rcl1 – rRNA processing protein rcl1 in Schizosaccharomyces pombe

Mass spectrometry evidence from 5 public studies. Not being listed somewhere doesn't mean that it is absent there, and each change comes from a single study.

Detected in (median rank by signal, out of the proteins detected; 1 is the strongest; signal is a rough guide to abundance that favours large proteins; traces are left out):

* cultured cells — rank 1200 of 3000 (2 studies, 1100 to 1200)

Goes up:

* culture medium of Schizosaccharomyces pombe cells grown in defined synthetic medium for 12 h | phosphate starvation for 12 h vs phosphate-replete medium | 1.6x (n=3)

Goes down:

* Schizosaccharomyces pombe whole-cell lysates | phosphate-free medium for 4 h vs before starvation | 1.3x
* Schizosaccharomyces pombe whole-cell lysates | phosphate-free medium for 8 h vs before starvation | 1.4x
* Schizosaccharomyces pombe whole-cell lysates | phosphate-free medium for 12 h vs before starvation | 1.4x
* Schizosaccharomyces pombe whole-cell lysates | phosphate-free medium for 24 h vs before starvation | 1.4x

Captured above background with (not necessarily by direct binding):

* anti-GFP pull-downs from fission yeast cells | Hap2-GFP pull-down vs untagged control | quantified only in Hap2-GFP bait (n=3)